HT1 Hexose transporter 1 in Plasmodium falciparum

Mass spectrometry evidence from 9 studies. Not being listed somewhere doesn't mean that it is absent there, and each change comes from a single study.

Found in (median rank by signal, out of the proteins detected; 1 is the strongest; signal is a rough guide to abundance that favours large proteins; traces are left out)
- cultured cells | no. 150 of 3500 (3 studies, 50 to 270)
- stage V gametocytes | no. 160 of 2300 (1 study)
- gametocytes | no. 420 of 3300 (2 studies, 93 to 750)
- ookinetes | no. 300 of 1400 (1 study)
- asexual blood stage (Plasmodium falciparum with Homo sapiens) | no. 670 of 5900 (1 study)

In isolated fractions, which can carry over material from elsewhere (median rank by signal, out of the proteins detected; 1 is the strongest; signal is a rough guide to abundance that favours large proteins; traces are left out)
- gametocytes, 25-35% sucrose fraction | no. 6 of 1600 (1 study)
- gametocytes, 45-60% sucrose fraction | no. 43 of 1700 (1 study)
- gametocytes, 35-45% sucrose fraction | no. 43 of 1700 (1 study)

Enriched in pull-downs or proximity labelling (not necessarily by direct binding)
- probe 1590 pull-down vs DMSO control, in probe pull-downs from saponin-freed Plasmodium falciparum 3D7 blood-stage parasites: 2.6x (n=3)
- probe 1591 pull-down vs DMSO control, in probe pull-downs from saponin-freed Plasmodium falciparum 3D7 blood-stage parasites: 3.3x (n=3)